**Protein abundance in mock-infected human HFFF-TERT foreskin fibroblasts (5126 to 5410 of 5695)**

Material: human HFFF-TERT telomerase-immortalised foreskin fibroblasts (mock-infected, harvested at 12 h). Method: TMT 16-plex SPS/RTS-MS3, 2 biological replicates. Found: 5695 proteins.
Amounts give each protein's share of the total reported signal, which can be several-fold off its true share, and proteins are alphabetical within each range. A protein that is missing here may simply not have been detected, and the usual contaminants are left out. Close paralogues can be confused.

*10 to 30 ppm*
* ACAP3 Arf-GAP with coiled-coil, ANK repeat and PH domain-containing protein 3
* ACBD7 Acyl-CoA-binding domain-containing protein 7
* ALG13 UDP-N-acetylglucosamine transferase subunit ALG13
* APPBP2 Amyloid protein-binding protein 2
* ARID4B AT-rich interactive domain-containing protein 4B
* ARL2BP ADP-ribosylation factor-like protein 2-binding protein
* ARMC10 Armadillo repeat-containing protein 10
* ARRB2 Beta-arrestin-2
* ATP10D Phospholipid-transporting ATPase VD
* ATP6AP2 Renin receptor
* AURKB Aurora kinase B
* AZI2 5-azacytidine-induced protein 2
* BEND3 BEN domain-containing protein 3
* BICD1 Protein bicaudal D homolog 1
* BIRC5 Baculoviral IAP repeat-containing protein 5
* BLOC1S1 Biogenesis of lysosome-related organelles complex 1 subunit 1
* BOLA1 BolA-like protein 1
* CCDC71L Coiled-coil domain-containing protein 71L
* CDK9 Cyclin-dependent kinase 9
* CEBPB CCAAT/enhancer-binding protein beta
* CEP128 Centrosomal protein of 128 kDa
* CETN3 Centrin-3
* CFAP36 Cilia- and flagella-associated protein 36
* CIAO3 Cytosolic iron-sulfur assembly component 3
* CIZ1 Cip1-interacting zinc finger protein
* CLIC6 Chloride intracellular channel protein 6
* CNST Consortin
* COQ9 Ubiquinone biosynthesis protein COQ9, mitochondrial
* CRIP2 Cysteine-rich protein 2
* CYTH3 Cytohesin-3
* DCXR L-xylulose reductase
* DDX31 ATP-dependent DNA helicase DDX31
* DHODH Dihydroorotate dehydrogenase (quinone), mitochondrial
* EEF1AKMT2 EEF1A lysine methyltransferase 2
* ENTPD6 Ectonucleoside triphosphate diphosphohydrolase 6
* EPB41 Protein 4.1
* ERICH1 Glutamate-rich protein 1
* ETV6 Transcription factor ETV6
* FAM177A1 Protein FAM177A1
* FAM83G Protein FAM83G
* FBXO28 F-box only protein 28
* FER Tyrosine-protein kinase Fer
* FGD6 FYVE, RhoGEF and PH domain-containing protein 6
* GGNBP2 Gametogenetin-binding protein 2
* GHDC GH3 domain-containing protein
* GJA1 Gap junction alpha-1 protein
* GLCCI1 Glucocorticoid-induced transcript 1 protein
* GRAMD1B Protein Aster-B
* GTF2E2 Transcription initiation factor IIE subunit beta
* GTF3C6 General transcription factor 3C polypeptide 6
* HABP4 Intracellular hyaluronan-binding protein 4
* HEXIM1 Protein HEXIM1
* HINT3 Adenosine 5'-monophosphoramidase HINT3
* HRAS GTPase HRas
* HSDL1 Inactive hydroxysteroid dehydrogenase-like protein 1
* HTRA2 Serine protease HTRA2, mitochondrial
* INA Alpha-internexin
* ISY1 Pre-mRNA-splicing factor ISY1 homolog
* IVNS1ABP Influenza virus NS1A-binding protein
* KAT8 Histone acetyltransferase KAT8
* LDLR Low-density lipoprotein receptor
* LMF2 Lipase maturation factor 2
* LOX Protein-lysine 6-oxidase
* LZTS2 Leucine zipper putative tumor suppressor 2
* MAP1LC3A Microtubule-associated protein 1 light chain 3 alpha
* MARF1 Meiosis regulator and mRNA stability factor 1
* MEA1 Male-enhanced antigen 1
* MED13 Mediator of RNA polymerase II transcription subunit 13
* MED25 Mediator of RNA polymerase II transcription subunit 25
* MED30 Mediator of RNA polymerase II transcription subunit 30
* MED7 Mediator of RNA polymerase II transcription subunit 7
* MEN1 Menin
* METTL15 12S rRNA N(4)-cytidine methyltransferase METTL15
* MIER1 Mesoderm induction early response protein 1
* MPV17 Mitochondrial inner membrane protein Mpv17
* MRPL57 Large ribosomal subunit protein mL63
* MTPAP Poly(A) RNA polymerase, mitochondrial
* NAT14 Probable N-acetyltransferase 14
* NEPRO Nucleolus and neural progenitor protein
* NEURL4 Neuralized-like protein 4
* NFATC2IP NFATC2-interacting protein
* NFIX Nuclear factor 1 X-type
* NR2C1 Nuclear receptor subfamily 2 group C member 1
* NRBF2 Nuclear receptor-binding factor 2
* NSMCE2 E3 SUMO-protein ligase NSE2
* NSMCE4A Non-structural maintenance of chromosomes element 4 homolog A
* NT5DC2 5'-nucleotidase domain-containing protein 2
* OXNAD1 Oxidoreductase NAD-binding domain-containing protein 1
* PAXIP1 PAX-interacting protein 1
* PDCD1LG2 Programmed cell death 1 ligand 2
* PDE6D Retinal rod rhodopsin-sensitive cGMP 3',5'-cyclic phosphodiesterase subunit delta
* PDXP Chronophin
* PGAP4 GPI-N-acetylgalactosamine transferase PGAP4
* PKMYT1 Membrane-associated tyrosine- and threonine-specific cdc2-inhibitory kinase
* PMS2 Mismatch repair endonuclease PMS2
* POLRMT DNA-directed RNA polymerase, mitochondrial
* POT1 Protection of telomeres protein 1
* PSD3 PH and SEC7 domain-containing protein 3
* RAB6C Ras-related protein Rab-6C
* RAB9B Ras-related protein Rab-9B
* RABEPK Rab9 effector protein with kelch motifs
* RAMAC RNA guanine-N7 methyltransferase activating subunit
* RBM34 RNA-binding protein 34
* RECQL5 ATP-dependent DNA helicase Q5
* RIPOR2 Rho family-interacting cell polarization regulator 2
* RNASET2 Ribonuclease T2
* RNF123 E3 ubiquitin-protein ligase RNF123
* RNF181 E3 ubiquitin-protein ligase RNF181
* ROBO2 Roundabout homolog 2
* RPL36AL Ribosomal protein eL42-like
* SCD5 Stearoyl-CoA desaturase 5
* SCML2 Sex comb on midleg-like protein 2
* SCYL3 Protein-associating with the carboxyl-terminal domain of ezrin
* SELENOF Selenoprotein F
* SELENOM Selenoprotein M
* SESTD1 SEC14 domain and spectrin repeat-containing protein 1
* SHROOM1 Protein Shroom1
* SLC1A4 Neutral amino acid transporter A
* SLC39A10 Zinc transporter ZIP10
* SLC5A6 Sodium-dependent multivitamin transporter
* SMIM20 Small integral membrane protein 20
* SNX14 Sorting nexin-14
* SPOUT1 28S rRNA (uridine-N(3))-methyltransferase
* STK38L Serine/threonine-protein kinase 38-like
* SUDS3 Sin3 histone deacetylase corepressor complex component SDS3
* SULF1 Extracellular sulfatase Sulf-1
* TADA3 Transcriptional adapter 3
* TAF6L TAF6-like RNA polymerase II p300/CBP-associated factor-associated factor 65 kDa subunit 6L
* TANC2 Protein TANC2
* TASP1 Threonine aspartase 1
* TBC1D12 TBC1 domain family member 12
* TBPL1 TATA box-binding protein-like 1
* TEPSIN AP-4 complex accessory subunit Tepsin
* TGS1 Trimethylguanosine synthase
* TIMM10B Mitochondrial import inner membrane translocase subunit Tim10 B
* TIMM23B Mitochondrial import inner membrane translocase subunit Tim23B
* TMEM237 Transmembrane protein 237
* TOR4A Torsin-4A
* TPST1 Protein-tyrosine sulfotransferase 1
* TRAF6 TNF receptor-associated factor 6
* TSPYL5 Testis-specific Y-encoded-like protein 5
* TYW1 S-adenosyl-L-methionine-dependent tRNA 4-demethylwyosine synthase TYW1
* UBE2Q1 Ubiquitin-conjugating enzyme E2 Q1
* UIMC1 BRCA1-A complex subunit RAP80
* WDFY3 WD repeat and FYVE domain-containing protein 3
* WDR13 WD repeat-containing protein 13
* YIPF5 Protein YIPF5
* ZCRB1 Zinc finger CCHC-type and RNA-binding motif-containing protein 1
* ZFC3H1 Zinc finger C3H1 domain-containing protein
* ZMYM1 Zinc finger MYM-type protein 1

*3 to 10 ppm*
* ABHD6 Monoacylglycerol lipase ABHD6
* AGFG2 Arf-GAP domain and FG repeat-containing protein 2
* AMOT Angiomotin
* ANKRD12 Ankyrin repeat domain-containing protein 12
* ANKS3 Ankyrin repeat and SAM domain-containing protein 3
* APBB1IP Amyloid beta A4 precursor protein-binding family B member 1-interacting protein
* ARHGAP31 Rho GTPase-activating protein 31
* ATF1 Cyclic AMP-dependent transcription factor ATF-1
* BARD1 BRCA1-associated RING domain protein 1
* BAZ2A Bromodomain adjacent to zinc finger domain protein 2A
* BCL7B B-cell CLL/lymphoma 7 protein family member B
* C1D Nuclear nucleic acid-binding protein C1D
* C1orf122 Uncharacterized protein C1orf122
* C1orf50 Uncharacterized protein C1orf50
* CA8 Carbonic anhydrase-related protein
* CABLES2 CDK5 and ABL1 enzyme substrate 2
* CACUL1 CDK2-associated and cullin domain-containing protein 1
* CEBPD CCAAT/enhancer-binding protein delta
* CENPN Centromere protein N
* CENPQ Centromere protein Q
* CLGN Calmegin
* CMC2 COX assembly mitochondrial protein 2 homolog
* CNNM4 Metal transporter CNNM4
* CPEB2 Cytoplasmic polyadenylation element-binding protein 2
* CSNK1G3 Casein kinase I isoform gamma-3
* CYTH1 Cytohesin-1
* DCAF6 DDB1- and CUL4-associated factor 6
* DDX55 ATP-dependent RNA helicase DDX55
* DEGS1 Sphingolipid delta(4)-desaturase DES1
* DENND1A DENN domain-containing protein 1A
* DERL2 Derlin-2
* DIXDC1 Dixin
* DUSP11 RNA/RNP complex-1-interacting phosphatase
* ELL2 RNA polymerase II elongation factor ELL2
* EMC10 ER membrane protein complex subunit 10
* EMSY BRCA2-interacting transcriptional repressor EMSY
* EPHA5 Ephrin type-A receptor 5
* ERCC1 DNA excision repair protein ERCC-1
* F3 Tissue factor
* FAM89A Protein FAM89A
* FDXR NADPH:adrenodoxin oxidoreductase, mitochondrial
* GARRE1 Granule associated Rac and RHOG effector protein 1
* GINS4 DNA replication complex GINS protein SLD5
* GMEB1 Glucocorticoid modulatory element-binding protein 1
* HAUS7 HAUS augmin-like complex subunit 7
* HDGFL3 Hepatoma-derived growth factor-related protein 3
* HECTD4 Probable E3 ubiquitin-protein ligase HECTD4
* HMG20A High mobility group protein 20A
* ICE1 Little elongation complex subunit 1
* IDH3G Isocitrate dehydrogenase [NAD] subunit gamma, mitochondrial
* IER3IP1 Immediate early response 3-interacting protein 1
* IQCB1 IQ calmodulin-binding motif-containing protein 1
* JUN Transcription factor Jun
* KMT2D Histone-lysine N-methyltransferase 2D
* L2HGDH L-2-hydroxyglutarate dehydrogenase, mitochondrial
* LDAF1 Lipid droplet assembly factor 1
* MARCHF6 E3 ubiquitin-protein ligase MARCHF6
* MAST2 Microtubule-associated serine/threonine-protein kinase 2
* MAST4 Microtubule-associated serine/threonine-protein kinase 4
* MED8 Mediator of RNA polymerase II transcription subunit 8
* MEF2D Myocyte-specific enhancer factor 2D
* MGARP Protein MGARP
* MRPL27 Large ribosomal subunit protein bL27m
* MRPL42 Large ribosomal subunit protein mL42
* MRPS18A Large ribosomal subunit protein mL66
* MSTO1 Protein misato homolog 1
* NDUFA11 NADH dehydrogenase [ubiquinone] 1 alpha subcomplex subunit 11
* NDUFAF6 NADH dehydrogenase (ubiquinone) complex I, assembly factor 6
* NDUFB8 NADH dehydrogenase [ubiquinone] 1 beta subcomplex subunit 8, mitochondrial
* NEK4 Serine/threonine-protein kinase Nek4
* NFXL1 NF-X1-type zinc finger protein NFXL1
* NHLRC3 NHL repeat-containing protein 3
* NKIRAS1 NF-kappa-B inhibitor-interacting Ras-like protein 1
* NOCT Nocturnin
* NOS1AP Carboxyl-terminal PDZ ligand of neuronal nitric oxide synthase protein
* NTAQ1 Protein N-terminal glutamine amidohydrolase
* PBX2 Pre-B-cell leukemia transcription factor 2
* PIK3CD Phosphatidylinositol 4,5-bisphosphate 3-kinase catalytic subunit delta isoform
* PIK3R2 Phosphatidylinositol 3-kinase regulatory subunit beta
* PIP4P1 Type 1 phosphatidylinositol 4,5-bisphosphate 4-phosphatase
* PLAUR Urokinase plasminogen activator surface receptor
* PLEKHF1 Pleckstrin homology domain-containing family F member 1
* PLPP3 Phospholipid phosphatase 3
* POGK Pogo transposable element with KRAB domain
* POLE DNA polymerase epsilon catalytic subunit A
* POM121C Nuclear envelope pore membrane protein POM 121C
* PPP1R13L RelA-associated inhibitor
* PPP2R2D Serine/threonine-protein phosphatase 2A 55 kDa regulatory subunit B delta isoform
* PPP4R3B Serine/threonine-protein phosphatase 4 regulatory subunit 3B
* PRXL2C Peroxiredoxin-like 2C
* PSMG4 Proteasome assembly chaperone 4
* RAB11FIP2 Rab11 family-interacting protein 2
* RAC2 Ras-related C3 botulinum toxin substrate 2
* RBMXL1 RNA binding motif protein, X-linked-like-1
* RFX5 DNA-binding protein RFX5
* RNF113A E3 ubiquitin-protein ligase RNF113A
* RPF1 Ribosome production factor 1
* SCO2 Protein SCO2 homolog, mitochondrial
* SCOC Short coiled-coil protein
* SDHC Succinate dehydrogenase cytochrome b560 subunit, mitochondrial
* SEC22A Vesicle-trafficking protein SEC22a
* SGO1 Shugoshin 1
* SMARCD3 SWI/SNF-related matrix-associated actin-dependent regulator of chromatin subfamily D member 3
* SNX15 Sorting nexin-15
* SPTY2D1 Protein SPT2 homolog
* STIM2 Stromal interaction molecule 2
* SYTL4 Synaptotagmin-like protein 4
* TAB2 TGF-beta-activated kinase 1 and MAP3K7-binding protein 2
* TCAF2 TRPM8 channel-associated factor 2
* TENT5A Terminal nucleotidyltransferase 5A
* TGFB1 Transforming growth factor beta-1 proprotein
* TIMMDC1 Complex I assembly factor TIMMDC1, mitochondrial
* TMPPE Transmembrane protein with metallophosphoesterase domain
* TMT1A Thiol S-methyltransferase TMT1A
* TOB2 Protein Tob2
* TOGARAM1 TOG array regulator of axonemal microtubules protein 1
* TRABD TraB domain-containing protein
* TRIM22 E3 ubiquitin-protein ligase TRIM22
* TTC17 Tetratricopeptide repeat protein 17
* TTC19 Tetratricopeptide repeat protein 19, mitochondrial
* TTC33 Tetratricopeptide repeat protein 33
* TTC39B Tetratricopeptide repeat protein 39B
* UBE2J2 Ubiquitin-conjugating enzyme E2 J2
* UBL4A Ubiquitin-like protein 4A
* UBL7 Ubiquitin-like protein 7
* VPS72 Vacuolar protein sorting-associated protein 72 homolog
* YTHDF1 YTH domain-containing family protein 1
* ZBTB8OS Protein archease
* ZDHHC17 Palmitoyltransferase ZDHHC17
* ZFAND1 AN1-type zinc finger protein 1
* ZFP36L2 mRNA decay activator protein ZFP36L2
* ZFPL1 Zinc finger protein-like 1
* ZNF414 Zinc finger protein 414
* ZNF579 Zinc finger protein 579
* ZNF845 Zinc finger protein 845